# Protein CLASP-1 (cls-1) in Caenorhabditis elegans [Q95YF0]

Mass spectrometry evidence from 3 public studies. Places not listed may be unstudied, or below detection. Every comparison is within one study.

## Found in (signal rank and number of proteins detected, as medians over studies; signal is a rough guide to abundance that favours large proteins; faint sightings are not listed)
- young adult  rank 1400 of 4900 (1 study)

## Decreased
- cisplatin (300 ug/ml, 6 h) vs untreated, in 1-day-old adult Caenorhabditis elegans wild-type worms: 1.5× (n=4)

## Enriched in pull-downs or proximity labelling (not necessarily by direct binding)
- DAF-16::TurboID pull-down vs control line pull-down, wild-type background, in streptavidin pull-downs of biotinylated proteins from whole Caenorhabditis elegans animals: quantified only in DAF-16 wild type (n=3)
- DAF-16::TurboID pull-down in daf-2(e1370) vs control line pull-down, in streptavidin pull-downs of biotinylated proteins from whole Caenorhabditis elegans animals: quantified only in DAF-16 daf-2 (n=3)